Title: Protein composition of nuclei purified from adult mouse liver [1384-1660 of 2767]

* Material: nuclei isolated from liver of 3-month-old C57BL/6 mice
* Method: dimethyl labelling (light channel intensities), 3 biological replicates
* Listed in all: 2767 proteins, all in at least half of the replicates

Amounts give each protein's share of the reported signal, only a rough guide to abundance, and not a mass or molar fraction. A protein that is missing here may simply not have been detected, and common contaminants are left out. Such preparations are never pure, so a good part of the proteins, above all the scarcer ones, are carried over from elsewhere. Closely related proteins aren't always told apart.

symbol	protein	amount (ppm)	detected_in
Nsf	Vesicle-fusing ATPase	32	3/3
Cyp7b1	Cytochrome P450 7B1	32	2/3
Scpep1	Retinoid-inducible serine carboxypeptidase	32	3/3
Ogn	Mimecan	32	3/3
Rbpms	RNA-binding protein with multiple splicing	32	3/3
Dcaf1	DDB1- and CUL4-associated factor 1	32	3/3
Terf2ip	Telomeric repeat-binding factor 2-interacting protein 1	32	3/3
Clp1	Polyribonucleotide 5'-hydroxyl-kinase Clp1	32	3/3
Ncor2	Nuclear receptor corepressor 2	32	3/3
Srp14	Signal recognition particle 14 kDa protein	32	3/3
Cyp2c37	Cytochrome P450 2C37	31	3/3
Sec63	Translocation protein SEC63 homolog	31	3/3
Riox2	Ribosomal oxygenase 2	31	3/3
Wdr43	WD repeat-containing protein 43	31	3/3
Hsd17b11	Estradiol 17-beta-dehydrogenase 11	31	3/3
Naga	Alpha-N-acetylgalactosaminidase	31	3/3
Eif2s2	Eukaryotic translation initiation factor 2 subunit 2	31	3/3
Dbt	Lipoamide acyltransferase component of branched-chain alpha-keto acid dehydrogenase complex, mitochondrial	31	3/3
Zhx1	Zinc fingers and homeoboxes protein 1	31	3/3
Gstm6	Glutathione S-transferase Mu 6	31	3/3
Dnajc3	DnaJ homolog subfamily C member 3	31	3/3
Utp20	Small subunit processome component 20 homolog	31	2/3
Gc	Vitamin D-binding protein	31	3/3
Tcea1	Transcription elongation factor A protein 1	31	3/3
Fkbp2	Peptidyl-prolyl cis-trans isomerase FKBP2	31	2/3
Akr7a2	Aflatoxin B1 aldehyde reductase member 2	31	2/3
Tat	Tyrosine aminotransferase	31	3/3
Nifk	MKI67 FHA domain-interacting nucleolar phosphoprotein	31	3/3
Polr1a	DNA-directed RNA polymerase I subunit RPA1	30	3/3
Igkc	Immunoglobulin kappa constant	30	3/3
H3c2	Histone H3.2	30	3/3
Dpf2	Zinc finger protein ubi-d4	30	3/3
Cebpz	CCAAT/enhancer-binding protein zeta	30	3/3
Rrs1	Ribosome biogenesis regulatory protein homolog	30	3/3
Serpina1b	Alpha-1-antitrypsin 1-2	30	3/3
Vrk3	Serine/threonine-protein kinase VRK3	30	2/3
Qprt	Nicotinate-nucleotide pyrophosphorylase [carboxylating]	30	3/3
Nkap	NF-kappa-B-activating protein	30	3/3
Arpc2	Actin-related protein 2/3 complex subunit 2	30	2/3
Bcl7a	B-cell CLL/lymphoma 7 protein family member A	30	3/3
Ttc36	Tetratricopeptide repeat protein 36	30	3/3
Gtf3c4	General transcription factor 3C polypeptide 4	30	3/3
Hmg20a	High mobility group protein 20A	29	2/3
Gdi2	Rab GDP dissociation inhibitor beta	29	3/3
H2-Q10	H-2 class I histocompatibility antigen, Q10 alpha chain	29	3/3
Cbr4	3-oxoacyl-[acyl-carrier-protein] reductase	29	2/3
Pop1	Processing of precursor 1, ribonuclease P/MRP family, (S. cerevisiae)	29	2/3
Ndufa10	NADH dehydrogenase [ubiquinone] 1 alpha subcomplex subunit 10, mitochondrial	29	3/3
Sephs1	Selenide, water dikinase 1	29	3/3
D8Ertd738e	Leydig cell tumor 10 kDa protein homolog	29	2/3
Tcof1	Treacle protein	29	3/3
Brd9	Bromodomain-containing protein 9	29	3/3
Pes1	Pescadillo homolog	29	3/3
Pdcd4	Programmed cell death protein 4	29	3/3
Tbx3	T-box transcription factor TBX3	29	2/3
Usp14	Ubiquitin carboxyl-terminal hydrolase 14	29	2/3
Nktr	NK-tumor recognition protein	29	3/3
Nckap1	Nck-associated protein 1	29	3/3
Taf1	Transcription initiation factor TFIID subunit 1	29	3/3
Erp29	Endoplasmic reticulum resident protein 29	29	3/3
Fbxw11	F-box/WD repeat-containing protein 11	28	2/3
Brd3	Bromodomain-containing protein 3	28	3/3
Znf830	Zinc finger protein 830	28	2/3
Ppp2ca/Ppp2cb	Serine/threonine-protein phosphatase 2A catalytic subunit alpha isoform	28	3/3
Ufd1	Ubiquitin recognition factor in ER-associated degradation protein 1	28	3/3
Rnf14	E3 ubiquitin-protein ligase RNF14	28	3/3
Echdc3	Enoyl-CoA hydratase domain-containing protein 3, mitochondrial	28	3/3
Mov10	Putative helicase MOV-10	28	2/3
1810009A15Rik	Uncharacterized protein C11orf98 homolog	28	2/3
Sp100	Nuclear autoantigen Sp-100	28	3/3
Dpys	Dihydropyrimidinase	28	3/3
Gmps	GMP synthase [glutamine-hydrolyzing]	28	3/3
Ubr5	E3 ubiquitin-protein ligase UBR5	28	3/3
Dcaf5	DDB1- and CUL4-associated factor 5	28	3/3
Rab14	Ras-related protein Rab-14	28	3/3
Lman2	Vesicular integral-membrane protein VIP36	28	2/3
Xrcc6	X-ray repair cross-complementing protein 6	27	3/3
Chdh	Choline dehydrogenase, mitochondrial	27	3/3
Itgb1	Integrin beta-1	27	3/3
Med25	Mediator of RNA polymerase II transcription subunit 25	27	3/3
Exosc5	Exosome complex component RRP46	27	3/3
Amdhd1	Probable imidazolonepropionase	27	3/3
Csnk1a1	Casein kinase I isoform alpha	27	2/3
Llph	Protein LLP homolog	27	3/3
Phrf1	PHD and RING finger domain-containing protein 1	27	3/3
Syf2	Pre-mRNA-splicing factor SYF2	27	3/3
Prcc	Papillary Renal Cell carcinoma (Translocation-associated)	27	3/3
Copz1	Coatomer subunit zeta-1	27	3/3
Sntb1	Beta-1-syntrophin	27	2/3
Rab2a/Rab2b	Ras-related protein Rab-2A	27	3/3
Ssbp1	Single-stranded DNA-binding protein, mitochondrial	27	3/3
Etv6	Transcription factor ETV6	27	3/3
Sec31a	Protein transport protein Sec31A	26	2/3
Uba1	Ubiquitin-like modifier-activating enzyme 1	26	3/3
Ncoa2	Nuclear receptor coactivator 2	26	3/3
Lyar	Cell growth-regulating nucleolar protein	26	3/3
Sec22b	Vesicle-trafficking protein SEC22b	26	2/3
Hagh	Hydroxyacylglutathione hydrolase, mitochondrial	26	3/3
Med15	Mediator of RNA polymerase II transcription subunit 15	26	3/3
Cyp4b1	Cytochrome P450 4B1	26	2/3
Dnajb6	DnaJ homolog subfamily B member 6	26	3/3
Actr2	Actin-related protein 2	26	2/3
Ces1e	Carboxylesterase 1E	26	3/3
Hsph1	Heat shock protein 105 kDa	26	3/3
Rpf2	Ribosome production factor 2 homolog	26	2/3
Nelfa	Negative elongation factor A	26	3/3
Gatad2b	Transcriptional repressor p66-beta	25	3/3
Tmed9	Transmembrane emp24 domain-containing protein 9	25	2/3
Champ1	Chromosome alignment-maintaining phosphoprotein 1	25	3/3
Mif4gd	MIF4G domain-containing protein	25	3/3
Septin2	Septin-2	25	3/3
Fth1	Ferritin heavy chain	25	2/3
Surf4	Surfeit locus protein 4	25	2/3
Gtf2h5	General transcription factor IIH subunit 5	25	3/3
Clk3	Dual specificity protein kinase CLK3	25	3/3
Lztr1	Leucine-zipper-like transcriptional regulator 1	25	2/3
Acad11	Acyl-CoA dehydrogenase family member 11	25	3/3
Slx9	Ribosome biogenesis protein SLX9 homolog	25	3/3
Serpinh1	Serpin H1	25	3/3
Pitrm1	Presequence protease, mitochondrial	25	3/3
Ago2	Protein argonaute-2	25	2/3
Cwf19l1	CWF19-like protein 1	25	3/3
Ftsj3	pre-rRNA 2'-O-ribose RNA methyltransferase FTSJ3	25	3/3
Spcs3	Signal peptidase complex subunit 3	25	3/3
Immt	MICOS complex subunit Mic60	25	3/3
S100a13	Protein S100-A13	25	3/3
Exosc1	Exosome complex component CSL4	25	2/3
Fam98a	Protein FAM98A	25	2/3
Atp1a3	Sodium/potassium-transporting ATPase subunit alpha-3	25	2/3
Acadsb	Short/branched chain specific acyl-CoA dehydrogenase, mitochondrial	25	3/3
H2bu2/H2bc26	H2B.U histone 2	25	2/3
Nnt	NAD(P) transhydrogenase, mitochondrial	24	2/3
Syne2	Nesprin-2	24	3/3
Psme1	Proteasome activator complex subunit 1	24	2/3
rp9	Retinitis pigmentosa 9 protein homolog	24	3/3
Trmt1l	tRNA (guanine(27)-N(2))-dimethyltransferase	24	3/3
Gle1	mRNA export factor GLE1	24	3/3
Stat1	Signal transducer and activator of transcription 1	24	3/3
Gtf2h1	General transcription factor IIH subunit 1	24	3/3
Acot13	Acyl-coenzyme A thioesterase 13	24	3/3
Eif3g	Eukaryotic translation initiation factor 3 subunit G	24	3/3
Dmap1	DNA methyltransferase 1-associated protein 1	24	3/3
Tent4b	Terminal nucleotidyltransferase 4B	24	3/3
Nol10	Nucleolar protein 10	24	3/3
Rreb1	Ras-responsive element-binding protein 1	24	3/3
Dhcr24	Delta(24)-sterol reductase	24	2/3
Cd74	H-2 class II histocompatibility antigen gamma chain	24	3/3
Col14a1	Collagen alpha-1(XIV) chain	24	3/3
Aox3	Aldehyde oxidase 3	24	3/3
Fgb	Fibrinogen beta chain	24	3/3
Bysl	Bystin	24	3/3
Med12	Mediator of RNA polymerase II transcription subunit 12	24	2/3
Vars1	Valine--tRNA ligase	24	2/3
Senp3	Sentrin-specific protease 3	24	3/3
Wdr89	WD repeat-containing protein 89	24	2/3
Ugt1a6b	UDP-glucuronosyltransferase	24	2/3
Bacc1	BPTF-associated chromatin complex component 1	24	3/3
Gclm	Glutamate--cysteine ligase regulatory subunit	23	3/3
Rrp15	RRP15-like protein	23	3/3
Nol11	Nucleolar protein 11	23	3/3
Kyat3	Kynurenine--oxoglutarate transaminase 3	23	3/3
Cyp8b1	7-alpha-hydroxycholest-4-en-3-one 12-alpha-hydroxylase	23	2/3
Apoa2	Apolipoprotein A-II	23	3/3
Dars1	Aspartate--tRNA ligase, cytoplasmic	23	3/3
Baat	Bile acid-CoA:amino acid N-acyltransferase	23	3/3
Ercc2	General transcription and DNA repair factor IIH helicase subunit XPD	23	3/3
Cyc1	Cytochrome c1, heme protein, mitochondrial	23	3/3
Sart3	Spliceosome associated factor 3, U4/U6 recycling protein	23	2/3
Cnn3	Calponin-3	23	3/3
Endog	Endonuclease G, mitochondrial	23	3/3
Brd8	Bromodomain-containing protein 8	23	3/3
Cyp51a1	Lanosterol 14-alpha demethylase	23	2/3
Ash1l	Histone-lysine N-methyltransferase ASH1L	23	3/3
Rab5a	Ras-related protein Rab-5A	23	3/3
Akr1d1	Aldo-keto reductase family 1 member D1	23	3/3
Ccnl1	Cyclin-L1	23	3/3
Cpeb3	Cytoplasmic polyadenylation element-binding protein 3	23	3/3
Snx3	Sorting nexin-3	23	3/3
Cyp2c67	Cytochrome P450, family 2, subfamily c, polypeptide 67	23	3/3
Sec61b	Protein transport protein Sec61 subunit beta	23	2/3
Septin7	Septin-7	23	3/3
Ccdc47	PAT complex subunit CCDC47	23	3/3
Fads1	Acyl-CoA (8-3)-desaturase	23	2/3
Znf148	Zinc finger protein 148	23	3/3
Actr6	Actin-related protein 6	23	3/3
Ptgs1	Prostaglandin G/H synthase 1	23	3/3
Myh1	Myosin-1	23	3/3
Nxt2	NTF2-related export protein 2	23	3/3
Urah	5-hydroxyisourate hydrolase	23	2/3
Pwp1	Periodic tryptophan protein 1 homolog	23	3/3
Ddx54	ATP-dependent RNA helicase DDX54	23	3/3
Med21	Mediator of RNA polymerase II transcription subunit 21	23	3/3
Atl3	Atlastin-3	22	2/3
Mad2l1bp	MAD2L1-binding protein	22	3/3
Ptgr3	Prostaglandin reductase-3	22	2/3
Psap	Prosaposin	22	3/3
Mta3	Metastasis-associated protein MTA3	22	3/3
Abce1	ATP-binding cassette sub-family E member 1	22	2/3
Leng8	Leukocyte receptor cluster member 8 homolog	22	3/3
Cela1	Chymotrypsin-like elastase family member 1	22	2/3
Bckdha	2-oxoisovalerate dehydrogenase subunit alpha, mitochondrial	22	3/3
Apoc1	Apolipoprotein C-I	22	2/3
Aaas	Aladin	22	3/3
Cdk5rap3	CDK5 regulatory subunit-associated protein 3	22	3/3
Pum1	Pumilio homolog 1	22	2/3
Polr1d	DNA-directed RNA polymerases I and III subunit RPAC2	22	3/3
Rnf20	E3 ubiquitin-protein ligase BRE1A	22	3/3
Ndufv1	NADH dehydrogenase [ubiquinone] flavoprotein 1, mitochondrial	22	3/3
Dhx36	ATP-dependent DNA/RNA helicase DHX36	22	2/3
Gldc	Glycine dehydrogenase (decarboxylating), mitochondrial	22	3/3
Map4	Microtubule-associated protein 4	22	2/3
Herc4	Probable E3 ubiquitin-protein ligase HERC4	22	2/3
Nek10	Serine/threonine-protein kinase Nek10	22	2/3
Mcm4	DNA replication licensing factor MCM4	21	3/3
Atp5mf	ATP synthase F(0) complex subunit f, mitochondrial	21	2/3
Acacb	Acetyl-CoA carboxylase 2	21	2/3
Ech1	Delta(3,5)-Delta(2,4)-dienoyl-CoA isomerase, mitochondrial	21	3/3
Wdr55	WD repeat-containing protein 55	21	2/3
Isoc2a	Isochorismatase domain-containing protein 2A	21	3/3
Nucks1	Nuclear ubiquitous casein and cyclin-dependent kinase substrate 1	21	3/3
Hibch	3-hydroxyisobutyryl-CoA hydrolase, mitochondrial	21	3/3
Slc25a20	Mitochondrial carnitine/acylcarnitine carrier protein	21	3/3
Vapb	Vesicle-associated membrane protein-associated protein B	21	3/3
Tmem214	Transmembrane protein 214	21	2/3
Nle1	Notchless protein homolog 1	21	3/3
Gpd2	Glycerol-3-phosphate dehydrogenase, mitochondrial	21	3/3
Hexim1	Protein HEXIM1	21	3/3
Metap2	Methionine aminopeptidase 2	21	3/3
Hspa4l	Heat shock 70 kDa protein 4L	21	2/3
Htatip2	Protein HTATIP2	21	3/3
Taf8	Transcription initiation factor TFIID subunit 8	21	3/3
Tsr1	Pre-rRNA-processing protein TSR1 homolog	21	2/3
Ufm1	Ubiquitin-fold modifier 1	21	2/3
Usp5	Ubiquitin carboxyl-terminal hydrolase 5	20	3/3
Cyp3a41a	Cytochrome P450 3A41	20	3/3
Idh3a	Isocitrate dehydrogenase [NAD] subunit alpha, mitochondrial	20	3/3
Polr1b	DNA-directed RNA polymerase I subunit RPA2	20	3/3
Sgpl1	Sphingosine-1-phosphate lyase 1	20	3/3
Grhpr	Glyoxylate reductase/hydroxypyruvate reductase	20	3/3
Actbl2	Beta-actin-like protein 2	20	2/3
Ring1	E3 ubiquitin-protein ligase RING1	20	3/3
Scaf4	SR-related and CTD-associated factor 4	20	3/3
Vdac3	Non-selective voltage-gated ion channel VDAC3	20	3/3
Clec4f	C-type lectin domain family 4 member F	20	3/3
Sap30l	Histone deacetylase complex subunit SAP30L	20	2/3
Chd5	Chromodomain helicase DNA binding protein 5	20	3/3
Golga4	Golgin subfamily A member 4	20	2/3
Ccnt1	Cyclin-T1	20	2/3
Fhip1a	FHF complex subunit HOOK-interacting protein 1A	20	3/3
Atp1a1	Sodium/potassium-transporting ATPase subunit alpha-1	20	3/3
Caap1	Caspase activity and apoptosis inhibitor 1	20	3/3
Ranbp1	Ran-specific GTPase-activating protein	20	2/3
Pbld1	Phenazine biosynthesis-like domain-containing protein 1	20	3/3
Klhl7	Kelch-like protein 7	19	2/3
Gpt	Alanine aminotransferase 1	19	3/3
Ctsh	Pro-cathepsin H	19	3/3
Dctn1	Dynactin subunit 1	19	3/3
Nmt1	Glycylpeptide N-tetradecanoyltransferase 1	19	3/3
Cox6a1	Cytochrome c oxidase subunit 6A1, mitochondrial	19	3/3
Gcat	2-amino-3-ketobutyrate coenzyme A ligase, mitochondrial	19	3/3
Qrich1	Transcriptional regulator QRICH1	19	3/3
Bgn	Biglycan	19	2/3
Proser1	Proline and serine-rich protein 1	19	3/3
Hebp1	Heme-binding protein 1	19	3/3
Gtf3c1	General transcription factor 3C polypeptide 1	19	3/3
Gtf3c3	General transcription factor IIIC, polypeptide 3	19	3/3
Noc4l	Nucleolar complex protein 4 homolog	19	3/3
Snrnp48	U11/U12 small nuclear ribonucleoprotein 48 kDa protein	19	3/3
Coro1b	Coronin-1B	19	2/3
Phlda1	Pleckstrin homology-like domain family A member 1	19	3/3
Mcfd2	Multiple coagulation factor deficiency protein 2 homolog	19	2/3
Tssc4	U5 small nuclear ribonucleoprotein TSSC4	19	3/3
Ppp1cc	Serine/threonine-protein phosphatase PP1-gamma catalytic subunit	18	3/3
Eed	Polycomb protein EED	18	3/3
Trmt112	Multifunctional methyltransferase subunit TRM112-like protein	18	3/3
Hsd17b6	17-beta-hydroxysteroid dehydrogenase type 6	18	2/3
Arid2	AT-rich interactive domain-containing protein 2	18	3/3